## Chromodomain helicase DNA binding protein 3 (Chd3), Mus musculus [B1AR17]

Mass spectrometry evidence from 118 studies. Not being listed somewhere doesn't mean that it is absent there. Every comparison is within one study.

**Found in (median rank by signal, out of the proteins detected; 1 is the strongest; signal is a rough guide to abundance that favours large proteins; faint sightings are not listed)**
MIN6 cells  no. 360 of 8300 (1 study)
thymus  no. 780 of 8000 (1 study)
activated B cells  no. 830 of 7800 (2 studies, 680 to 980)
tendon  no. 620 of 2300 (1 study)
kidney glomerulus  no. 1300 of 8800 (1 study)
pancreatic cancer cells  no. 1300 of 7100 (1 study)
neocortex  no. 1100 of 5100 (1 study)
KP-1 cells  no. 1100 of 3600 (1 study)
cortical neurons  no. 1500 of 6500 (4 studies, 490 to 3200)
mIMCD-3 cells  no. 1400 of 4700 (1 study)
embryonic cerebral cortex  no. 1700 of 6200 (2 studies, 1400 to 2000)
naive CD8+ T cells  no. 1500 of 4700 (2 studies)
Th2 cells  no. 1900 of 7200 (2 studies, 1100 to 2600)
T cells  no. 1600 of 5100 (2 studies, 1200 to 2000)
B cells  no. 2000 of 6800 (2 studies, 1200 to 2800)
hematopoietic progenitor cells  no. 2000 of 6600 (1 study)
neural progenitor cells  no. 2100 of 6300 (1 study)
fibroblasts  no. 2400 of 7900 (1 study)
CD4+ T cells  no. 2500 of 7100 (7 studies, 260 to 3300)
spleen B cells  no. 2300 of 5900 (2 studies, 990 to 3500)
tail tendon  no. 1500 of 2300 (1 study)
AML12 cells  no. 1900 of 3900 (2 studies, 1800 to 2000)
induced regulatory T cells  no. 1900 of 3800 (1 study)
posterior presomitic mesoderm  no. 2800 of 7400 (1 study)
nucleus accumbens  no. 2400 of 5400 (1 study)
KPK cells  no. 2000 of 3700 (1 study)
CD8+ T cells  no. 2800 of 6800 (7 studies, 1500 to 3600)
mast cells  no. 2900 of 6600 (1 study)
hippocampus  no. 2900 of 6900 (6 studies, 2300 to 4200)
kidney medullary cells  no. 2300 of 4200 (1 study)
lymph node T cells  no. 3000 of 7000 (1 study)
primary neurons  no. 3600 of 9200 (1 study)
striatum  no. 3100 of 6500 (2 studies)
IMG microglial cells  no. 3400 of 7700 (2 studies, 3000 to 3800)
cerebral cortex  no. 3300 of 7200 (3 studies, 3200 to 4400)
retina  no. 3000 of 5800 (1 study)
C2C12 cells  no. 3400 of 7200 (1 study)
embryonic fibroblasts  no. 3300 of 6900 (6 studies, 2600 to 4400)
Ba/F3 cells  no. 2800 of 4900 (1 study)
anterior presomitic mesoderm  no. 3500 of 7500 (1 study)
lineage-negative bone marrow cells  no. 2500 of 4000 (1 study)
Th17 cells  no. 3100 of 6000 (1 study)
testis  no. 3800 of 8900 (2 studies, 3400 to 4300)
cerebellum  no. 3200 of 6000 (1 study)
somites  no. 3600 of 7500 (1 study)
iKras PDAC cells  no. 3000 of 5100 (1 study)
blood basophils  no. 2600 of 3700 (1 study)
glomeruli  no. 4200 of 9700 (1 study)
brain  no. 3800 of 7800 (5 studies, 2500 to 4500)
hepatoma cells  no. 4100 of 8600 (1 study)
hippocampal neurons  no. 4000 of 8000 (1 study)
liver  no. 3700 of 6500 (3 studies, 2300 to 4300)
kidney  no. 4200 of 8200 (3 studies, 3100 to 5200)
MH22a cells  no. 3700 of 6300 (1 study)
thoracic aorta  no. 4200 of 7900 (1 study)
lung fibroblasts  no. 4200 of 7100 (1 study)
skin fibroblasts  no. 3700 of 5400 (1 study)
ML-1 cells  no. 4300 of 7000 (1 study)
lung  no. 5000 of 9100 (2 studies, 4500 to 5500)
N9 microglia  no. 4300 of 6300 (1 study)
NSC-34 cells  no. 4300 of 6300 (1 study)
prefrontal cortex  no. 4500 of 6400 (1 study)
brain endothelial cells  no. 4800 of 7200 (1 study)
thalamus  no. 5600 of 8800 (1 study)
spleen  no. 5600 of 8300 (3 studies, 1800 to 5700)

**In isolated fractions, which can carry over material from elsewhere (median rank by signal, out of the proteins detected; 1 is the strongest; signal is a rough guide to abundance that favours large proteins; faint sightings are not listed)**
forebrain excitatory neurons, nucleus  no. 120 of 2100 (1 study)
embryonic fibroblasts, chromatin gradient fraction 2  no. 150 of 1900 (1 study)
early differentiated embryonic stem cells, chromatin  no. 540 of 4200 (1 study)
brain, pericentric heterochromatin  no. 470 of 2800 (1 study)
C2C12 cells, nucleus  no. 900 of 5800 (1 study)
induced regulatory T cells, cell surface  no. 670 of 2400 (1 study)

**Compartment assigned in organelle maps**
nucleus, including nuclear pore complex  cortical neurons

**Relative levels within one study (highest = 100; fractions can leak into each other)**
kidney 100, brain 100, liver 57

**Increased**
mouse embryonic stem cell-derived gastruloids | 120 h vs 0 h | quantified only in 120 h (n=3)
mouse embryonic stem cell-derived gastruloids | 96 h vs 0 h | quantified only in 96 h (n=3)
Lin-negative leukemia stem cells sorted from spleens of leukemic mice | Slc6a6 (TauT) knockout vs wild type | 2.1x (n=5)
whole lung of C57BL/6 mice | old (24 months) vs young (3 months) | quantified only in old (n=4)
allograft tumors of mouse melanoma cells grown in C57BL/6 mice | Ndufs4 knockout vs non-targeting control | 1.5x (n=4)
neocortex lysate of CD-1 mice | E15.5 vs E14 | 2.1x (n=3)

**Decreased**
primary B cells from mouse lymph nodes, activated in culture | LPS + IL-4 stimulation vs naive | 2.3x (n=3)
brain of C57BL/6J mice | 4 weeks vs 1 week of age | 2.2x (n=9)
primary CD4+ T cells from mice transduced with an empty vector | CD3/CD28 activation for 48 h vs non-stimulated, empty vector | 2x (n=4)
CD8+ T cells from wild-type mice | CD3/CD28 stimulation for 48 h vs not stimulated, Foxk1 knockout | 2.8x (n=4)
immortalized adult-derived mouse microglial (IMG) cells | LPS (24 h) vs untreated, in wild type cells | 1.7x (n=3)
immortalized adult-derived mouse microglial (IMG) cells | LPS (24 h) vs untreated, in Kdm5b knockout cells | 1.6x (n=3)
kidney of C57BL/6J mice | 4 weeks vs 1 week of age | 2.4x (n=10)
cultured primary mouse mast cells | IL-4 and IL-33 vs untreated | 1.6x (n=4)
cultured primary mouse mast cells | IgE, IL-4 and IL-33 vs untreated | 1.8x (n=4)
in vitro polarised CD4+ T cells from spleen and lymph nodes of mice | pathogenic Th2 (TSLP + anti-GITR) vs classical Th2 polarisation, in HDAC1 knockout cells | 1.4x (n=4)

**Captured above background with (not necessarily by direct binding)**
anti-HA pull-downs from mouse B3 pre-B cells | HA-IKZF1 wild-type pull-down vs control cells pull-down | 100x (n=3)
anti-FLAG pull-downs from mouse embryonic fibroblasts | HDAC1-FLAG pull-down vs control pull-down | quantified only in HDAC1-FLAG (n=4)
anti-GFP pull-downs from nuclear extracts of mouse E14 embryonic stem cells | Mta2-GFP pull-down vs untagged control pull-down | quantified only in Mta2 bait (n=3, technical repeats)
anti-FLAG pull-downs from nuclear extracts of mouse E14 embryonic stem cells | Mta3-FLAG pull-down vs untagged control pull-down | quantified only in Mta3 bait (n=3, technical repeats)
anti-FLAG pull-downs from nuclear extracts of mouse E14 embryonic stem cells | Mta3-FLAG pull-down vs untagged control pull-down, both after Mbd3 deletion | quantified only in Mta3 bait Mbd3 deleted (n=3, technical repeats)
streptavidin pull-downs of nuclear lysates from mouse embryonic stem cells expressing BASU-tagged constructs | CBX7 reader-BASU pull-down vs nuclear BASU alone | 2.2x (n=4)
streptavidin pull-downs from mouse embryonic stem cells stably expressing BirA* fusion proteins | BirA*-LSD1 pull-down vs BirA*-NLS, retinoic acid for 66 h | 2.8x (n=4)
anti-FLAG pull-downs from nuclear extract of mouse epiblast stem cells | MBD3-3xFLAG pull-down vs untagged control pull-down | quantified only in MBD3-FLAG (n=3)
streptavidin pull-downs with biotinylated RNA oligonucleotides from lysate of mouse NSC-34 cells | Biotin-pd7SK pull-down vs scrambled Biotin-scr control | 2.8x (n=3)

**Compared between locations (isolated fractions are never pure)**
Mus musculus | liver vs brain | 1.8x lower (n=2)

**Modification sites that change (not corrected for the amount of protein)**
S125 phosphorylation (B1AR17): mouse Ba/F3 pro-B cells expressing JAK2 | EPO vs untreated, wild-type JAK2 | 1.5x higher (n=4)
S125 phosphorylation (B1AR17): ULK1/ULK2 double knockout mouse embryonic fibroblasts | HBSS starvation (1 h) vs fed DMEM, in ULK1-re-expressing cells | 1.8x higher (n=5)
S125 phosphorylation (E9Q614): quiescent primary lung fibroblasts from mice, grown to confluence in culture | 32 °C vs 37 °C, both in 350 mOsm/l medium | 1.5x higher (n=2)
S131 phosphorylation (B1AR17): mouse Ba/F3 pro-B cells expressing JAK2 | EPO vs untreated, wild-type JAK2 | 1.5x higher (n=4)
S1419 phosphorylation (E9Q614): quiescent primary lung fibroblasts from mice, grown to confluence in culture | 32 °C vs 37 °C, both in 350 mOsm/l medium | 1.6x higher (n=2)
S142 phosphorylation (B1AR17): mouse Ba/F3 pro-B cells expressing JAK2 | JAK2 V617F vs wild-type JAK2, both untreated | 2.9x lower (n=4)
S142 phosphorylation (B1AR17): mouse Ba/F3 pro-B cells expressing JAK2 | EPO vs untreated, wild-type JAK2 | 1.8x lower (n=4)
S145 phosphorylation (B1AR17): mouse Ba/F3 pro-B cells expressing JAK2 | JAK2 V617F vs wild-type JAK2, both untreated | 2.9x lower (n=4)
S1601 phosphorylation (B1AR17): mouse Ba/F3 pro-B cells expressing JAK2 | JAK2 V617F vs wild-type JAK2, both untreated | 1.9x lower (n=4)
S1651 phosphorylation (B1AR17): ULK1/ULK2 double knockout mouse embryonic fibroblasts | HBSS starvation (1 h) vs fed DMEM, in ULK1-re-expressing cells | 2x higher (n=5)
S1651 phosphorylation (E9Q614): quiescent primary lung fibroblasts from mice, grown to confluence in culture | 32 °C vs 37 °C, both in 350 mOsm/l medium | 1.6x higher (n=2)
S1653 phosphorylation (B1AR17): mouse Ba/F3 pro-B cells expressing JAK2 | JAK2 V617F vs wild-type JAK2, both untreated | 2.6x lower (n=4)
S1653 phosphorylation (B1AR17): mouse Ba/F3 pro-B cells expressing JAK2 | EPO vs untreated, wild-type JAK2 | 1.5x lower (n=4)
S1653 phosphorylation (B1AR17): mouse Ba/F3 pro-B cells expressing JAK2 V617F | MEK inhibitor vs DMSO | quantified only in MEK inhibitor (n=4)
S1653 phosphorylation (B1AR17): mouse Ba/F3 cells expressing FLT3-ITD with the insertion in the juxtamembrane domain | quizartinib (24 h) vs untreated | 2.4x higher (n=4)
S1653 phosphorylation (B1AR17): ULK1/ULK2 double knockout mouse embryonic fibroblasts | HBSS starvation (1 h) vs fed DMEM, in ULK1-re-expressing cells | 1.5x higher (n=5)
S1657 phosphorylation (B1AR17): mouse Ba/F3 pro-B cells expressing JAK2 | JAK2 V617F vs wild-type JAK2, both untreated | 2.5x lower (n=4)
S1657 phosphorylation (B1AR17): mouse Ba/F3 pro-B cells expressing JAK2 V617F | MEK inhibitor vs DMSO | quantified only in MEK inhibitor (n=4)
S1693 phosphorylation (B1AR17): hippocampus of adult male C57BL/6N mice | pilocarpine-induced status epilepticus vs mock treatment, both 4 h after, diazepam given to both | 2.5x higher (n=4)
S649 phosphorylation (B1AR17): mouse Ba/F3 pro-B cells expressing JAK2 | JAK2 V617F vs wild-type JAK2, both untreated | 1.9x lower (n=4)
S68 phosphorylation (B1AR17): ULK1/ULK2 double knockout mouse embryonic fibroblasts | HBSS starvation (1 h) vs fed DMEM, in ULK1-re-expressing cells | 2x higher (n=5)
S764 phosphorylation (E9Q614): quiescent primary lung fibroblasts from mice, grown to confluence in culture | 32 °C vs 37 °C, both in 350 mOsm/l medium | 1.5x higher (n=2)
T1593 phosphorylation (B1AR17): mouse Ba/F3 pro-B cells expressing JAK2 | JAK2 V617F vs wild-type JAK2, both untreated | 2.4x lower (n=4)
T1593 phosphorylation (B1AR17): mouse Ba/F3 pro-B cells expressing JAK2 | EPO vs untreated, wild-type JAK2 | 1.6x lower (n=4)
T1593 and/or S1601 phosphorylation (E9Q614): quiescent primary lung fibroblasts from mice, grown to confluence in culture | 32 °C vs 37 °C, both in 350 mOsm/l medium | 1.9x higher (n=2)
T1621 phosphorylation (B1AR17): ULK1/ULK2 double knockout mouse embryonic fibroblasts | HBSS starvation (1 h) vs fed DMEM, in ULK1-re-expressing cells | 2.1x higher (n=5)